Title: A0A0D9RPI5, C3H1-type domain-containing protein, Chlorocebus sabaeus

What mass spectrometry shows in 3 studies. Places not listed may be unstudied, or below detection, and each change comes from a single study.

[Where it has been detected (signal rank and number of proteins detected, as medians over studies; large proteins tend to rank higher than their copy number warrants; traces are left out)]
- COS-7 cells | rank 2100 of 7900 (1 study)
- Vero E6 cells | rank 2400 of 6100 (1 study)
- Vero E6 cells (Chlorocebus sabaeus with Severe acute respiratory syndrome coronavirus 2) | rank 2700 of 5200 (2 studies, 2600 to 2700)